Title: Sentan (SNTN) in Homo sapiens

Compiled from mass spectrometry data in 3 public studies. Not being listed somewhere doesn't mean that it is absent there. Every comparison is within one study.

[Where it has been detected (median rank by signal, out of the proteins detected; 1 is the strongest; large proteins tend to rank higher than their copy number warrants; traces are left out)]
* bronchoalveolar lavage fluid [#1500 of 4600 (1 study)]
* bronchial epithelial cells [#2000 of 3700 (1 study)]

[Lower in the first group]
* laser-microdissected epithelial cells from human fallopian tube lesions and high-grade serous carcinoma | invasive carcinoma vs FOXJ1-negative epithelium | quantified only in FOXJ1 negative (n=6)

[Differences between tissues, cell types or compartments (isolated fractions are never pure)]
* laser-microdissected epithelial cells from human fallopian tube lesions and high-grade serous carcinoma | FOXJ1-positive vs FOXJ1-negative epithelium | 2.8x higher (n=25)